Homo sapiens ERBB2, Receptor tyrosine-protein kinase erbB-2 (entries 1 to 228 of 457)

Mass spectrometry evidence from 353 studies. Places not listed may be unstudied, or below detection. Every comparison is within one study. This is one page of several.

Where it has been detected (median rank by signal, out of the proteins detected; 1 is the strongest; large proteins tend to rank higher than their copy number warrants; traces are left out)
Calu-3 cells — no. 150 of 7400 (2 studies, 62 to 230)
SK-OV-3 cells — no. 120 of 3900 (5 studies, 53 to 710)
Calu-3 cells (Homo sapiens with Severe acute respiratory syndrome coronavirus 2) — no. 230 of 7400 (4 studies, 98 to 320)
SKOV3-IP1 cells — no. 250 of 6300 (1 study)
SK-BR-3 cells — no. 260 of 5600 (3 studies, 230 to 350)
BT-474 cells — no. 370 of 5800 (4 studies, 130 to 1900)
OE33 cells — no. 730 of 4600 (2 studies, 280 to 1200)
gastric cancer cell lines — no. 1300 of 7500 (1 study)
embryonic stem cells — no. 1300 of 6900 (5 studies, 870 to 2500)
D283 Med cells — no. 1600 of 9600 (1 study)
OE19 cells — no. 960 of 3200 (1 study)
iPSC-derived cardioids — no. 1200 of 4600 (1 study)
induced pluripotent stem cells — no. 1600 of 7500 (16 studies, middle half 1100 to 2300)
Caco-2 cells — no. 1500 of 6300 (2 studies, 880 to 2100)
proximal tubular epithelial cells — no. 1600 of 6400 (1 study)
H9 embryonic stem cells — no. 1400 of 4600 (1 study)
SNU-423 cells — no. 1700 of 6600 (1 study)
placenta — no. 1200 of 2500 (1 study)
BT-549 cells — no. 1800 of 6100 (2 studies, 1200 to 2400)
LS180 cells — no. 2500 of 11000 (1 study)
pancreatic stroma — no. 1800 of 5300 (1 study)
tumor — no. 1900 of 6200 (1 study)
BT-20 cells — no. 2200 of 8100 (1 study)
Ishikawa cells — no. 2000 of 6800 (1 study)
N/TERT-1 keratinocytes — no. 2000 of 6900 (1 study)
iPSC-derived cardiomyocytes — no. 1900 of 6000 (7 studies, 1400 to 3400)
embryoid bodies — no. 2100 of 7200 (1 study)
ovarian carcinoma — no. 1700 of 4400 (1 study)
prostate cancer cells — no. 2200 of 7100 (3 studies, 900 to 3400)
colon organoids — no. 2000 of 5400 (2 studies, 1600 to 2400)
mammary xenograft tumor (Homo sapiens with Mus musculus) — no. 2500 of 8300 (1 study)
stem cell-derived cerebral organoids — no. 2100 of 5600 (1 study)
HPAC cells — no. 2300 of 6100 (1 study)
kidney organoids — no. 1900 of 4200 (1 study)
valve interstitial cells — no. 2600 of 7600 (1 study)
colon goblet cells — no. 2400 of 6800 (1 study)
MCF7 and T47D cells — no. 2600 of 7400 (1 study)
HLE-B3 cells — no. 2000 of 4600 (1 study)
pancreas — no. 2200 of 5400 (2 studies, 1300 to 3100)
exocrine pancreas parenchyma — no. 2300 of 5900 (1 study)
organotypic epidermis — no. 2500 of 6700 (1 study)
kidney tubulointerstitium — no. 2500 of 6800 (1 study)
germinal vesicle oocytes — no. 2400 of 6000 (1 study)
breast tumor — no. 2100 of 4400 (4 studies, 710 to 2400)
nasal epithelium ALI culture — no. 2100 of 4300 (1 study)
iPSC-derived cardiac cells — no. 2600 of 6800 (1 study)
breast — no. 2600 of 6600 (2 studies, 1800 to 3400)
iPSC-derived midbrain progenitor cells — no. 2600 of 6700 (1 study)
esophagus — no. 2500 of 5900 (2 studies, 2100 to 2900)
RERF-LC-KJ cells — no. 1900 of 3300 (1 study)
MEL202 R625G-DEG cells — no. 3000 of 7900 (1 study)
LNCaP cells — no. 2700 of 6400 (4 studies, 1800 to 3600)
iPSC-derived neurons — no. 2600 of 5700 (2 studies, 1500 to 3600)
astrocytes — no. 2400 of 4800 (2 studies, 1300 to 3400)
bile duct — no. 2300 of 4600 (1 study)
ChiPS4 cells — no. 2100 of 3900 (1 study)
induced hepatocytes — no. 2700 of 5900 (1 study)
nasal epithelium ALI culture (Homo sapiens with Severe acute respiratory syndrome coronavirus 2) — no. 2300 of 4300 (1 study)
MCF7-TR cells — no. 2000 of 3100 (1 study)
head and neck squamous cell carcinoma tumor — no. 3400 of 9200 (1 study)
ARPE-19 cells — no. 3200 of 8300 (1 study)
kidney tubular epithelial cells — no. 3400 of 9200 (1 study)
pluripotent stem cells — no. 2700 of 5600 (1 study)
VL-17A cells — no. 2800 of 6100 (1 study)
kidney cortex — no. 2900 of 6200 (1 study)
induced neurons — no. 2900 of 6500 (2 studies, 1900 to 4000)
lung — no. 3100 of 7300 (4 studies, 33 to 4700)
cardiac organoids — no. 2600 of 5200 (2 studies, 2500 to 2800)
KYSE-270 cells — no. 3300 of 8300 (1 study)
intestinal epithelial cell monolayers — no. 2800 of 5500 (1 study)
cancer-associated fibroblasts — no. 3000 of 6700 (2 studies, 2700 to 3400)
Hep3B2.1-7 cells — no. 3000 of 6600 (1 study)
SW1463 cells — no. 3500 of 8600 (1 study)
skin organoid epidermis — no. 3200 of 7100 (1 study)
293T cells — no. 3300 of 7600 (1 study)
colorectal cancer organoids — no. 3000 of 6300 (2 studies, 2800 to 3200)
293T cells (Homo sapiens with Severe acute respiratory syndrome coronavirus 2) — no. 3300 of 7600 (1 study)
HepG2 cells — no. 3300 of 7400 (14 studies, middle half 3000 to 3500)
enteroids — no. 3000 of 6300 (1 study)
iPS cells — no. 3300 of 7100 (2 studies, 2800 to 3700)
SNU-C5 cells (Homo sapiens with Escherichia coli) — no. 3700 of 9100 (1 study)
MCF10A cells — no. 3300 of 7400 (3 studies, 2900 to 5700)
iPSC-derived cardiomyocyte differentiation culture — no. 2600 of 4400 (1 study)
MIA PaCa-2 cells — no. 3200 of 6500 (4 studies, 3000 to 3600)
foreskin fibroblasts — no. 3400 of 7200 (1 study)
cerebral organoids — no. 2900 of 5400 (3 studies, 2800 to 3700)
SNU-C5 cells — no. 3600 of 8000 (1 study)
GP2d cells — no. 3200 of 6200 (1 study)
Capan-2 cells — no. 2900 of 4900 (1 study)
prostate cancer organoids — no. 3500 of 7100 (1 study)
MCF-7 cells — no. 3300 of 6500 (16 studies, middle half 2400 to 4200)
iPSC-derived astrocytes (Homo sapiens with JC polyomavirus) — no. 3600 of 7600 (1 study)
urothelial cells — no. 3600 of 7500 (1 study)
transplanted colon organoids — no. 2800 of 4700 (1 study)
cervical squamous cell carcinoma cells — no. 3300 of 6300 (1 study)
Huh7 cells (Homo sapiens with Severe acute respiratory syndrome coronavirus 2) — no. 3600 of 7600 (1 study)
lentoid bodies — no. 3900 of 8700 (1 study)
HT-29 cells — no. 3800 of 8300 (4 studies, 2900 to 4800)
22Rv1 cells — no. 3600 of 7300 (1 study)
craniopharyngioma — no. 3100 of 5300 (1 study)
liver — no. 2900 of 4900 (5 studies, 2400 to 3200)
exocrine pancreas — no. 3500 of 6700 (1 study)
H441 cells — no. 3700 of 7600 (3 studies, 2000 to 5000)
choroid plexus organoids — no. 3400 of 6300 (1 study)
stem cell-derived cardiomyocyte aggregates — no. 2700 of 4000 (1 study)
colorectal tumor — no. 3800 of 8000 (2 studies, 3600 to 4000)
jejunal enteroids — no. 3500 of 6700 (1 study)
thoracic aorta — no. 3500 of 6800 (1 study)
iPSC-derived astrocytes — no. 3600 of 6800 (3 studies, 3000 to 4600)
2-cell embryo — no. 3400 of 6100 (1 study)
T47D cells — no. 3500 of 6400 (2 studies, 2400 to 4500)
jejunal mucosa — no. 3500 of 6400 (1 study)
LS1034 cells — no. 3900 of 7900 (1 study)
low-grade serous ovarian carcinoma cell lines — no. 3300 of 5500 (1 study)
pericytes — no. 3600 of 6500 (1 study)
KM12 cells — no. 3600 of 6700 (1 study)
urothelial cells (Homo sapiens with BK polyomavirus) — no. 3900 of 7500 (1 study)
fibroblasts — no. 3800 of 7500 (2 studies, 3400 to 4300)
differentiated neural progenitor cells — no. 3500 of 5900 (1 study)
ovarian tumor — no. 3900 of 7300 (3 studies, 3700 to 4000)
SCC13 cells — no. 3000 of 4400 (1 study)
pericytes (Homo sapiens with Severe acute respiratory syndrome coronavirus 2) — no. 3700 of 6500 (1 study)
1321N1 cells — no. 4700 of 11000 (1 study)
colon — no. 3500 of 5600 (2 studies, 3000 to 3900)
bladder cancer cell lines — no. 3200 of 4900 (1 study)
pericytes (Homo sapiens with Human immunodeficiency virus 1 with Severe acute respiratory syndrome coronavirus 2) — no. 3800 of 6500 (1 study)
EBC-1 cells — no. 3900 of 7100 (1 study)
pancreatic tumor — no. 4300 of 8200 (2 studies, 3900 to 4700)
OECM-1 cells — no. 3900 of 6700 (1 study)
DLD-1 cells — no. 4600 of 9300 (2 studies, 4200 to 4900)
skin — no. 3500 of 5400 (1 study)
HaCaT cells — no. 4000 of 7100 (4 studies, 2700 to 5200)
SW480 cells — no. 4400 of 8500 (3 studies, 3700 to 5600)
MFM223 and MDA-MB-231 cells — no. 4000 of 6900 (1 study)
patient-derived tumoroids — no. 3900 of 6600 (1 study)
astrocytes (Homo sapiens with Human immunodeficiency virus 1 with Severe acute respiratory syndrome coronavirus 2) — no. 3600 of 5600 (1 study)
astrocytes (Homo sapiens with Severe acute respiratory syndrome coronavirus 2) — no. 3600 of 5600 (1 study)
A549-hACE2 cells — no. 3900 of 6700 (1 study)
iPSC-derived neural cells — no. 4400 of 8300 (1 study)
kidney — no. 3500 of 5400 (2 studies, 2700 to 4400)
HaCaT cells (Homo sapiens with Human alphaherpesvirus 1) — no. 3700 of 5800 (1 study)
jejunal enterocytes — no. 3800 of 6200 (1 study)
kidney tubules — no. 3400 of 5000 (1 study)
A549-hACE2 cells (Homo sapiens with Severe acute respiratory syndrome coronavirus 2) — no. 4000 of 6700 (1 study)
RKO cells — no. 4100 of 7000 (3 studies, 3900 to 4700)
Huh7 cells — no. 4400 of 8200 (5 studies, 3000 to 5700)
AsPC-1 cells — no. 4000 of 6700 (1 study)
iPSC-derived retinal pigment epithelium — no. 4300 of 7600 (1 study)
luminal progenitor cells — no. 3800 of 5800 (1 study)
MDA-MB-468 cells — no. 5100 of 11000 (1 study)
SW1990 cells — no. 4100 of 7000 (1 study)
fibroblasts (Homo sapiens with Murine respirovirus) — no. 4300 of 7300 (1 study)
hepatocytes — no. 3600 of 5200 (1 study)
metastatic pancreatic ductal adenocarcinoma tumor — no. 4200 of 7000 (1 study)
cultured cancer cells — no. 4600 of 8300 (1 study)
mesenchymal stem cells — no. 4000 of 6300 (1 study)
MDA-MB-231 cells — no. 4500 of 7900 (6 studies, 2700 to 6300)
mesangial cells — no. 4200 of 6800 (1 study)
1BR3-hTERT cells — no. 4400 of 7400 (1 study)
HCT116 cells — no. 4600 of 8100 (8 studies, middle half 4200 to 4800)
PC-3 cells — no. 4600 of 7900 (2 studies, 4100 to 5100)
cancer cell lines — no. 4300 of 6900 (2 studies, 3800 to 4800)
OVCAR-3 cells — no. 4800 of 8700 (2 studies, 4700 to 4900)
HEK293 cells — no. 4400 of 7200 (7 studies, 2800 to 5600)
GAMG cells — no. 4200 of 6600 (1 study)
iPSC-derived neuronal cells — no. 4600 of 7600 (1 study)
HFFF-TERT fibroblasts (Homo sapiens with human cytomegalovirus) — no. 4000 of 5800 (1 study)
NCI-H292 cells — no. 4100 of 6000 (1 study)
Hs 578T cells — no. 4000 of 5800 (1 study)
KM12SM cells — no. 4300 of 6700 (1 study)
KM12C cells — no. 4400 of 6800 (1 study)
U2OS cells — no. 4700 of 7700 (6 studies, 2100 to 6100)
MRC-5 cells — no. 4100 of 5900 (1 study)
LNCaP AI cells — no. 4400 of 6700 (1 study)
LS174T cells — no. 4200 of 6000 (1 study)
hTERT RPE-1 cells — no. 4800 of 7800 (2 studies, 4000 to 5500)
glioma stem cells — no. 4600 of 7000 (1 study)
RCC4 cells — no. 4300 of 6300 (1 study)
neural progenitor cells — no. 4700 of 7500 (2 studies, 4300 to 5100)
osteoblasts — no. 4600 of 7100 (1 study)
K029A cells — no. 4500 of 6600 (1 study)
A549 cells — no. 4700 of 7500 (10 studies, middle half 3900 to 5400)
HT-1080 cells — no. 5100 of 8500 (2 studies, 4500 to 5700)
hepatic stellate cells — no. 4400 of 6400 (1 study)
renal proximal tubular epithelial cells — no. 4800 of 7500 (1 study)
melanoma — no. 4700 of 7300 (1 study)
hESC-derived organoids — no. 4700 of 7200 (1 study)
MD55A3 cells — no. 4900 of 7700 (1 study)
OV231 cells — no. 4700 of 7200 (1 study)
skin tumor — no. 4500 of 6500 (1 study)
SK-MEL-28 cells — no. 5800 of 11000 (1 study)
trophectoderm-like cells — no. 5200 of 8600 (1 study)
renal proximal tubular epithelial cells (Homo sapiens with BK polyomavirus) — no. 4900 of 7500 (1 study)
pancreatic islets — no. 4800 of 6900 (1 study)
bone marrow mesenchymal stem cells — no. 4800 of 7100 (1 study)
A375 cells — no. 5300 of 8100 (3 studies, 1400 to 5400)
giant cell tumor of bone cells — no. 4900 of 7000 (1 study)
HEK293T cells — no. 5200 of 7600 (4 studies, 3200 to 6000)
A549 cells (Homo sapiens with Influenza A virus) — no. 5900 of 8800 (2 studies, 5900 to 6000)

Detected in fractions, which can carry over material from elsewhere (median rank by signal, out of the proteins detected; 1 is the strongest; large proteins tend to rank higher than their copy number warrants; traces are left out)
SK-BR-3 cells, membranes — no. 17 of 2500 (1 study)
HaCaT cells, cell surface — no. 43 of 1100 (1 study)
MIA PaCa-2 cells, cell surface — no. 61 of 1300 (1 study)
HFFF-TERT fibroblasts, cell surface — no. 100 of 1900 (2 studies, 99 to 110)
N/TERT keratinocytes, cell surface — no. 150 of 2800 (1 study)
pancreatic cancer cell lines, cell surface — no. 230 of 3600 (1 study)
pancreatic stellate cells, cell surface — no. 190 of 1800 (1 study)
PANC-1 cells, cell surface — no. 190 of 1400 (1 study)
OVCAR-8 cells, cell surface — no. 180 of 1300 (1 study)
kidney organoids, cell surface — no. 100 of 350 (1 study)
T128 cells, cell surface — no. 360 of 2800 (1 study)
HF-TERT fibroblasts, cell surface (Homo sapiens with human cytomegalovirus) — no. 410 of 1700 (1 study)
Caco-2 cells, membranes — no. 580 of 2600 (1 study)
lung adenocarcinoma cell lines, membranes — no. 560 of 2200 (1 study)
HEK293T cells, extracellular vesicles — no. 920 of 4200 (1 study)
iPSC-derived astrocytes, extracellular vesicles — no. 770 of 2700 (1 study)
HCT116 cells, membranes — no. 1000 of 3800 (1 study)
A549 cells, early endosomes (Homo sapiens with Influenza A virus) — no. 2000 of 7400 (1 study)
A549 cells, late endosomes (Homo sapiens with Influenza A virus) — no. 2000 of 7200 (1 study)

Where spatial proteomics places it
plasma membrane — U2OS cells, NCI-H322 cells, U251 cells, HEK293 cells, CFBE41o- cells, A549 cells

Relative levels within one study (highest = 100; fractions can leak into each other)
prostate cancer cell lines 100, breast cancer cell lines 81, endometrium cancer cell lines 81, stomach cancer cell lines 77, down to haematopoietic and lymphoid cancer cell lines 20
SK-BR-3 cells 100, HCC1569 cells 71, HCC1954 cells 70, LCC2 cells 25, down to MCF7 cells 19
HCC1419 cells 100, BT-20 cells 11, HCC38 cells 10, T47D cells 10, down to MCF7 cells 7
MDA-MB-453 cells 100, HCC2157 cells 50, HCC1599 cells 39, SUM185PE cells 37, down to MDA-MB-468 cells 23
induced pluripotent stem cells 100, embryoid bodies 50, foreskin fibroblasts 30
induced pluripotent stem cells 100, HT-29 cells 27, RKO cells 25
embryonic stem cells 100, embryoid bodies 50, foreskin fibroblasts 34
embryonic stem cells 100, embryoid bodies 53, foreskin fibroblasts 40
RPMI-7951 cells 100, SK-MEL-3 cells 53, A375 cells 37, G-361 cells 32, down to SK-MEL-1 cells 21